TSPAN8 – Tetraspanin, Equus caballus [H9H043]

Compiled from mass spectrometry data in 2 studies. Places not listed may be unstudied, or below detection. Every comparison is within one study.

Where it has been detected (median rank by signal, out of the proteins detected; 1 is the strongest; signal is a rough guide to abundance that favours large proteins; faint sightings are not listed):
• superficial digital flexor tendon; #2600 of 4600 (1 study)
• deep digital flexor tendon; #2500 of 3900 (1 study)
• right atrium; #2800 of 4800 (1 study)

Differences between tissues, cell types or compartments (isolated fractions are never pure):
• deep digital flexor tendon vs common digital extensor tendon, in Equus caballus: 1.6× higher (n=19)
• superficial digital flexor tendon vs common digital extensor tendon, in Equus caballus: 1.6× higher (n=19)